CHST9 Carbohydrate sulfotransferase 9 in Homo sapiens

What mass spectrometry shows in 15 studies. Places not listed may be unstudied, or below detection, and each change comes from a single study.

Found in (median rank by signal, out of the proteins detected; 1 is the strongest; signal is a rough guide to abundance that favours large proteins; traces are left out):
  blood plasma  rank 240 of 440 (5 studies, 120 to 260)
  meninges  rank 1400 of 2400 (1 study)
  melanoma  rank 2800 of 7300 (1 study)
  nasal epithelium ALI culture  rank 2800 of 4300 (1 study)
  Huh7 cells  rank 4300 of 9100 (2 studies, 3500 to 5000)
  proximal tubular epithelial cells  rank 3700 of 6400 (1 study)
  Merkel cell carcinoma xenograft tumor (Homo sapiens with Mus musculus)  rank 5900 of 11000 (1 study)
  hESC-derived organoids  rank 4900 of 7200 (1 study)
  HEK293 cells  rank 7100 of 11000 (1 study)

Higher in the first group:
  human Hep3B hepatoma cells with endogenous PNPLA3 (HiBiT-tagged) | PNPLA3-I148M vs wild-type PNPLA3, both treated with oleic acid for 16 h | 1.4x (n=8)
  human Ff-I01 iPSCs differentiated into hepatocyte-like cells in 2D culture | day 7 of differentiation vs day 0 iPSCs | 2.4x (n=3)
  human Ff-I01 iPSCs differentiated into hepatocyte-like cells in 2D culture | day 9 of differentiation vs day 0 iPSCs | 5.5x (n=3)
  human Ff-I01 iPSCs differentiated into hepatocyte-like cells in 2D culture | day 11 of differentiation vs day 0 iPSCs | 9.5x (n=3)
  human Ff-I01 iPSCs differentiated into hepatocyte-like cells in 2D culture | day 13 of differentiation vs day 0 iPSCs | 19x (n=3); this study has 2 more such comparisons

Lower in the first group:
  primary human nasal epithelial cells differentiated at air-liquid interface | SARS-CoV-2 infection (72 h) vs mock infection | 1.5x (n=6)